== Dmel\CG10467 – Aldose 1-epimerase in Drosophila melanogaster [Q9VRU1] ==

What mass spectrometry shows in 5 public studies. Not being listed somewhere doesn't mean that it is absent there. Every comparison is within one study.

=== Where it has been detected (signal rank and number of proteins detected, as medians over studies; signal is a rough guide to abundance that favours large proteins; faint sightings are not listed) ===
prepupa [no. 1900 of 6900 (1 study)]
head [no. 2500 of 5100 (2 studies, 2200 to 2700)]
larva [no. 3200 of 5000 (1 study)]

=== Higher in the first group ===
wing imaginal discs of third-instar larvae of Drosophila melanogaster | RpS3 heterozygous mutant vs wild type | 1.8× (n=3)

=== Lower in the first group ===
adult female Drosophila melanogaster at day 4 | Lsp2 RNAi vs lacZ RNAi control | 1.8× (n=6)

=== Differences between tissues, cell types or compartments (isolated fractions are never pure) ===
Drosophila melanogaster | jump muscle vs flight muscle | 1.3× lower (n=2)